## vps54, Vacuolar protein sorting-associated protein 54 in Schizosaccharomyces pombe

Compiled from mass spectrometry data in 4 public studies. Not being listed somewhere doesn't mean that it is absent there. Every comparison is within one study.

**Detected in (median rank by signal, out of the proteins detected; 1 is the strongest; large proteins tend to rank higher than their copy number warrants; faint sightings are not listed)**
cultured cells  rank 1900 of 3000 (2 studies, 1500 to 2400)

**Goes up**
phosphate-free medium for 8 h vs before starvation — Schizosaccharomyces pombe whole-cell lysates — 1.3x
phosphate-free medium for 12 h vs before starvation — Schizosaccharomyces pombe whole-cell lysates — 1.3x
phosphate-free medium for 24 h vs before starvation — Schizosaccharomyces pombe whole-cell lysates — 1.4x

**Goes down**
phosphate starvation for 12 h vs phosphate-replete medium — culture medium of Schizosaccharomyces pombe cells grown in defined synthetic medium for 12 h — 1.8x (n=3)